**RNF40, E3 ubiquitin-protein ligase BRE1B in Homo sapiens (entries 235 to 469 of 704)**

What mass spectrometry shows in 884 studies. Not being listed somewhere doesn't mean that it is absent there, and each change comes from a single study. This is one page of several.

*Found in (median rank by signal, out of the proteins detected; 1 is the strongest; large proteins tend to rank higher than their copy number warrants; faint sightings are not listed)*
- LS174T cells | #1800 of 4700 (2 studies, 1400 to 2100)
- naive T cells | #1900 of 5400 (1 study)
- thyroid gland | #1600 of 4000 (1 study)
- NT2-D1 cells | #1800 of 4800 (1 study)
- Caco-2 cells (Homo sapiens with Severe acute respiratory syndrome coronavirus 2) | #1800 of 5100 (4 studies, 910 to 2300)
- AC16 cells (Homo sapiens with Severe acute respiratory syndrome coronavirus 2) | #1700 of 4400 (1 study)
- AML cells | #2000 of 5800 (4 studies, 1900 to 2800)
- SK-OV-3 cells | #1700 of 4400 (2 studies, 1600 to 1900)
- astrocytes | #1900 of 5600 (1 study)
- colon mucosa | #1800 of 4600 (2 studies, 1200 to 2300)
- MDA-MB-231 cells | #1900 of 5100 (27 studies, middle half 1400 to 2300)
- A549 cells (Homo sapiens with Influenza B virus) | #1900 of 5300 (1 study)
- KM12C cells | #2200 of 6800 (1 study)
- bone marrow mesenchymal stem cells | #2000 of 5500 (2 studies, 1400 to 2500)
- SK-MEL-147 cells | #2300 of 8000 (1 study)
- ileum | #1600 of 3500 (1 study)
- cancer-associated fibroblasts | #2200 of 6700 (2 studies, 1900 to 2400)
- Huh1 cells | #2000 of 5900 (2 studies, 940 to 3100)
- OPM-2 cells | #2400 of 8100 (1 study)
- T47D cells | #2000 of 5700 (4 studies, 1500 to 2500)
- differentiated neural progenitor cells | #2000 of 5900 (1 study)
- WPMY-1 cells | #1500 of 3100 (1 study)
- DKFZ-BT66 cells | #2000 of 5700 (1 study)
- bone marrow stromal stem cells | #1600 of 3700 (1 study)
- HK-2 cells | #1800 of 4600 (2 studies, 830 to 2800)
- SW480 cells | #2200 of 6700 (8 studies, middle half 1700 to 2600)
- T24 cells | #2000 of 5700 (3 studies, 1400 to 3200)
- ERα-CALUX cells | #1800 of 4700 (1 study)
- neural progenitor cells | #2200 of 6500 (4 studies, 1100 to 2900)
- A549 cells (Homo sapiens with Human adenovirus C serotype 5) | #2000 of 5600 (1 study)
- embryonic stem cells | #2300 of 7200 (5 studies, 720 to 2500)
- ALL-SIL cells | #1600 of 3300 (1 study)
- UMRC-2 cells | #1300 of 2400 (1 study)
- pelvis | #2000 of 5400 (1 study)
- U-87 MG cells | #2400 of 7900 (2 studies, 2000 to 2900)
- H460 cells | #1900 of 4800 (2 studies, 550 to 3200)
- THP-1 macrophages (Homo sapiens with Vaccinia virus) | #2300 of 7200 (1 study)
- A375R cells | #2100 of 5600 (1 study)
- cholangiocytes | #2400 of 7500 (1 study)
- Calu-3 cells | #2400 of 7400 (2 studies, 1900 to 2800)
- A375 cells | #2100 of 6000 (13 studies, middle half 1600 to 2500)
- VCaP cells | #2200 of 6300 (2 studies, 1100 to 3200)
- KARPAS-45 cells | #1600 of 3400 (1 study)
- HPB-ALL cells | #1600 of 3200 (1 study)
- trophectoderm-like cells | #2600 of 8600 (1 study)
- mobilized peripheral blood CD34+ cells | #2500 of 8300 (1 study)
- prostate cancer cells | #2700 of 9600 (1 study)
- HFF-1 cells (Homo sapiens with Human betaherpesvirus 5) | #2000 of 5100 (1 study)
- monocytes | #1600 of 3400 (2 studies, 1200 to 2000)
- induced pluripotent stem cells | #2500 of 7700 (14 studies, middle half 2000 to 3300)
- A549 cells (Homo sapiens with Influenza A virus) | #2400 of 7100 (4 studies, 1100 to 3100)
- HT-29 cells | #2400 of 7500 (5 studies, 590 to 4100)
- AC16 cells | #2300 of 6500 (2 studies)
- GAMG cells | #2400 of 7000 (2 studies, 1900 to 2800)
- Flp-In 293 cells | #2500 of 7700 (1 study)
- memory T cells | #2100 of 5500 (1 study)
- BJ-5ta cells | #2300 of 6400 (1 study)
- SUM159PT cells | #2100 of 5600 (5 studies, 1200 to 3400)
- transplanted colon organoids | #1900 of 4700 (1 study)
- OMM2.3 cells | #1600 of 3300 (1 study)
- HSB-2 cells | #1600 of 3300 (1 study)
- HCCLM3 cells | #2200 of 5800 (1 study)
- peripheral blood AML blasts | #2100 of 5500 (1 study)
- Hs 578T cells | #2100 of 5600 (2 studies, 1000 to 3200)
- pancreatic cancer cells | #2300 of 6300 (3 studies, 1800 to 3100)
- LX-2 cells | #2500 of 7300 (2 studies, 2300 to 2600)
- SNU-387 cells | #2300 of 6300 (2 studies, 1400 to 3200)
- leukemic stem/progenitor cells | #2600 of 7800 (1 study)
- SaOS-2 cells | #2100 of 5400 (2 studies, 880 to 3400)
- colon cancer cells | #2300 of 6100 (1 study)
- K562 cells | #2300 of 6200 (20 studies, middle half 1400 to 3000)
- KM12SM cells | #2400 of 6700 (1 study)
- AML blasts | #2200 of 5800 (2 studies, 1900 to 2600)
- ventricular zone | #1500 of 2600 (1 study)
- urothelial tumoroids | #1800 of 3800 (1 study)
- EBC-1 cells | #2500 of 7100 (1 study)
- HPNE cells | #2100 of 4900 (1 study)
- U2OS cells | #2400 of 6500 (14 studies, middle half 1500 to 2900)
- colorectal tumor | #2300 of 6100 (3 studies, 1600 to 3700)
- pancreatic cancer cell lines | #1700 of 3500 (1 study)
- EA.hy926 cells | #2600 of 7900 (2 studies, 2400 to 2900)
- BE(2)-C cells | #2600 of 7400 (1 study)
- cortical plate | #1500 of 2600 (1 study)
- MFM223 and MDA-MB-231 cells | #2500 of 6900 (1 study)
- cardiac organoids | #2200 of 5200 (2 studies, 1500 to 2800)
- CCRF-CEM cells | #1800 of 3600 (1 study)
- LOUCY cells | #1800 of 3600 (1 study)
- hTERT RPE-1 cells | #2600 of 7800 (2 studies, 2100 to 3200)
- cerebral organoids | #2500 of 6800 (5 studies, 2100 to 3600)
- SUP-T1 cells | #1700 of 3100 (1 study)
- SF188 cells | #1600 of 2800 (1 study)
- HEL cells | #2200 of 5500 (1 study)
- A431 cells | #2700 of 8000 (2 studies, 2100 to 3300)
- dermal microvascular endothelial cells | #2500 of 6700 (2 studies, 1200 to 3700)
- A2780 cells | #2600 of 7300 (3 studies, 2000 to 3100)
- BeWo b30 cells | #1900 of 4000 (1 study)
- iPSC-derived retinal pigment epithelium | #2600 of 7600 (1 study)
- high-grade glioma | #2100 of 4600 (1 study)
- MOLT-16 cells | #1800 of 3400 (1 study)
- neutrophils | #1900 of 3800 (2 studies, 670 to 3100)
- MDA-MB-435 cells | #1400 of 2000 (1 study)
- glioma stem cells | #2800 of 8500 (2 studies, 1600 to 4000)
- MO3.13 cells | #1500 of 2400 (2 studies, 870 to 2200)
- hepatic progenitor cells | #1800 of 3400 (1 study)
- blood neutrophils | #1900 of 3700 (4 studies, 650 to 2800)
- telencephalic organoids | #2400 of 5900 (1 study)
- lung | #2600 of 7300 (4 studies, 1400 to 3900)
- AsPC-1 cells | #2300 of 5300 (2 studies, 2000 to 2600)
- skin fibroblasts | #2500 of 6500 (2 studies, 1400 to 3600)
- heart | #1600 of 2800 (1 study)
- OVCAR-3 cells | #2900 of 8700 (2 studies, 2800 to 3000)
- NCI-H1975 cells | #2800 of 7900 (1 study)
- iPSC-derived podocytes | #1800 of 3400 (1 study)
- Capan-2 cells | #1900 of 3700 (2 studies, 1600 to 2200)
- kidney organoids | #2000 of 3800 (2 studies, 1800 to 2200)
- RPMI-8226 cells | #2500 of 6200 (2 studies, 2000 to 3000)
- WM239A cells | #2700 of 7200 (1 study)
- pancreas | #2500 of 6200 (3 studies, 2300 to 2700)
- DKFZ-BT40 cells | #2400 of 5600 (1 study)
- OE33 cells | #2400 of 5500 (1 study)
- LP-1 cells | #2900 of 8100 (1 study)
- neurons | #2400 of 5800 (1 study)
- HUVEC-CS cells | #2500 of 5900 (1 study)
- A673 cells | #2500 of 5900 (2 studies, 1800 to 3100)
- HepG2 cells | #2500 of 6200 (19 studies, middle half 2300 to 3000)
- iPSC-derived microglia | #2600 of 6700 (2 studies, 1500 to 3700)
- PEER cells | #1900 of 3400 (1 study)
- thymus | #1800 of 3100 (1 study)
- RD cells (Homo sapiens with Enterovirus A71) | #1700 of 2600 (1 study)
- retinal pigment epithelium | #2800 of 7100 (1 study)
- cortical organoids | #2300 of 4900 (3 studies, 1900 to 2900)
- LUHMES cells | #2300 of 4700 (2 studies, 2200 to 2300)
- HFF-1 cells | #2800 of 7200 (2 studies, 2100 to 3500)
- double-positive cells | #2500 of 5800 (1 study)
- MV4-11 cells | #2700 of 6700 (5 studies, 1500 to 3000)
- SeAx cells | #2000 of 3500 (1 study)
- Panc 10.05 cells | #2500 of 5500 (1 study)
- CD4+CCR6+ T cells | #2400 of 5000 (1 study)
- A1847 cells | #2200 of 4400 (1 study)
- lymphoma cell lines | #3200 of 9100 (1 study)
- OV81.2 cells | #2800 of 7200 (1 study)
- HPAF-II cells | #2400 of 4900 (1 study)
- diffuse intrinsic pontine glioma cells | #1700 of 2600 (1 study)
- Ramos cells | #2500 of 5500 (4 studies, 1800 to 2700)
- NCI-H660 cells | #3300 of 9500 (1 study)
- PSN1 cells | #3200 of 8900 (1 study)
- brain microvascular endothelial cells | #2400 of 4900 (5 studies, 1800 to 3300)
- pluripotent stem cell-derived neurons | #2200 of 4100 (1 study)
- LM3 cells | #2500 of 5300 (1 study)
- SK-MEL-2 cells | #2800 of 6600 (1 study)
- SU-DIPGXIII cells | #1700 of 2600 (1 study)
- A549-ACE2 cells (Homo sapiens with Severe acute respiratory syndrome-related coronavirus) | #2600 of 5700 (1 study)
- DLD-1 cells | #2100 of 3800 (9 studies, middle half 1400 to 2400)
- pancreatic tumor epithelium | #1900 of 3200 (1 study)
- UPMD2 cells | #1900 of 3200 (1 study)
- keratinocytes | #2200 of 4200 (1 study)
- stem cell-derived islets | #2400 of 4700 (1 study)
- THP-1 macrophages | #2600 of 5500 (6 studies, 1500 to 3400)
- OMM2.5 cells | #2000 of 3400 (1 study)
- pancreatic islets | #2600 of 5800 (2 studies, 1400 to 3900)
- RPTEC/TERT1 cells | #2000 of 3300 (2 studies, 1800 to 2200)
- RERF-LC-KJ cells | #2000 of 3300 (1 study)
- NCI-H2030 cells | #2600 of 5600 (2 studies, 2300 to 2900)
- Merkel cell carcinoma xenograft tumor (Homo sapiens with Mus musculus) | #3600 of 11000 (1 study)
- T cells | #2300 of 4200 (6 studies, 1000 to 2600)
- MUTZ-3 cells | #2300 of 4200 (1 study)
- peripheral blood leukocytes | #2200 of 4100 (1 study)
- choroid plexus organoids | #2800 of 6300 (1 study)
- RD cells | #3100 of 7700 (2 studies, 3000 to 3200)
- bladder cancer cell lines | #2500 of 4900 (1 study)
- CD4+ T cells | #3100 of 7700 (2 studies, 2500 to 3800)
- placenta barrier model | #3000 of 7000 (1 study)
- HBEC3-KT cells | #2400 of 4600 (1 study)
- MKL-1 cells (Homo sapiens with Merkel cell polyomavirus) | #2200 of 3900 (1 study)
- colon goblet cells | #2900 of 6800 (1 study)
- iPSC-derived myoblasts | #2700 of 5700 (1 study)
- prostate tumor orthograft (Homo sapiens with Mus musculus) | #2000 of 3100 (1 study)
- HSMM-C3 cells | #2300 of 4100 (1 study)
- skin tumor | #2900 of 6500 (1 study)
- MNT-1 cells | #2700 of 5800 (2 studies, 1600 to 3800)
- iPSC-derived neurons | #2900 of 6800 (6 studies, 870 to 4600)
- aortic smooth muscle cells | #2600 of 5300 (1 study)
- HCT-15 cells | #2800 of 5900 (2 studies, 2600 to 2900)
- MelJuSo cells | #2600 of 5000 (2 studies, 2300 to 2800)
- PANC-1 cells | #3100 of 7200 (4 studies, 1200 to 3700)
- HepAD38 cells | #2400 of 4400 (1 study)
- Hs 766T cells | #1900 of 2700 (1 study)
- Caki-2 cells | #2100 of 3300 (1 study)
- iPSC-derived cortical neurons | #2700 of 5500 (2 studies, 1300 to 4100)
- LNCaP cells | #2900 of 6300 (5 studies, 1300 to 3600)
- iPSC-derived dopaminergic neurons | #3400 of 8800 (1 study)
- imBMEP-A cells | #2200 of 3500 (1 study)
- iPSC-derived midbrain progenitor cells | #3000 of 6700 (1 study)
- UPMM3 cells | #2100 of 3200 (1 study)
- UM-UC-3 cells | #2400 of 4100 (2 studies, 2100 to 2600)
- NCI-H292 cells | #2800 of 6000 (1 study)
- patient-derived glioblastoma cells | #2400 of 4100 (1 study)
- low-density neutrophils | #2100 of 3200 (1 study)
- liver sinusoidal endothelial cells | #3100 of 6800 (1 study)
- trophoblast stem cells | #2700 of 5200 (2 studies, 1800 to 3500)
- AGS cells | #2700 of 5300 (3 studies, 2100 to 2800)
- MCF10A cells | #3200 of 7200 (5 studies, 2100 to 3400)
- metastatic pancreatic ductal adenocarcinoma tumor | #3100 of 7000 (1 study)
- MEG-01 cells | #3200 of 7300 (2 studies, 3100 to 3300)
- HEK293 Flp-In cells | #3400 of 8400 (1 study)
- H1299 cells | #3200 of 7300 (3 studies, 2500 to 4800)
- frontal lobe | #2100 of 3000 (1 study)
- HD-MB03 cells | #2500 of 4300 (2 studies, 2100 to 2900)
- breast tumor | #2500 of 4500 (4 studies, 2100 to 2700)
- liver | #3000 of 6100 (5 studies, 2500 to 3500)
- synovial membrane | #3200 of 7000 (1 study)
- chronic lymphocytic leukemia cells | #2400 of 4000 (2 studies, 1900 to 3000)
- Burkitt lymphoma tumor | #2700 of 4900 (1 study)
- regulatory T cells | #2100 of 3100 (1 study)
- OKF6/TERT1 cells | #2500 of 4100 (1 study)
- esophagus | #2600 of 4700 (2 studies, 1600 to 3700)
- brainstem organoids | #2100 of 3000 (1 study)
- kidney cortex | #3000 of 6200 (1 study)
- BxPC-3 cells | #2200 of 3300 (1 study)
- DU145 cells | #3000 of 6200 (2 studies, 2900 to 3200)
- dentate gyrus | #2700 of 4900 (1 study)
- CD34+ bone marrow cells | #2500 of 4100 (1 study)
- induced hepatocytes | #3000 of 5900 (1 study)
- SK-N-SH cells | #2200 of 3300 (1 study)
- bronchial epithelial cells | #2900 of 5500 (1 study)
- DAOY cells | #3000 of 5900 (2 studies, 2600 to 3300)
- HFFF-TERT fibroblasts (Homo sapiens with human cytomegalovirus) | #2900 of 5800 (1 study)
- colorectal adenoma | #3100 of 6300 (2 studies, 2800 to 3300)
- 143B cells | #2600 of 4500 (1 study)
- low-grade serous ovarian carcinoma cell lines | #2900 of 5500 (1 study)
- U251 cells | #3200 of 6600 (2 studies, 3100 to 3300)
- lung tumor | #3200 of 6600 (3 studies, 2600 to 3400)
- iPSC-derived cardiomyocytes | #3100 of 6200 (3 studies, 3000 to 3600)
- dermal fibroblasts | #3000 of 5800 (6 studies, 2000 to 4500)
- skull bone marrow | #2600 of 4300 (1 study)